== Protein kinase C delta type (PRKCD) in Bos taurus ==

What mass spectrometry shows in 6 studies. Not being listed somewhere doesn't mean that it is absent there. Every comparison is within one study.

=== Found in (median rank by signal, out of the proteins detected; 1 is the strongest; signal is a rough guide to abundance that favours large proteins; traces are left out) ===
- kidney [rank 1700 of 5200 (1 study)]
- sperm [rank 1200 of 2500 (1 study)]
- submandibular gland [rank 1700 of 3100 (1 study)]
- granulosa cells [rank 2000 of 4100 (1 study)]
- myoblasts [rank 3000 of 4800 (1 study)]
- arcuate nucleus [rank 2900 of 4300 (1 study)]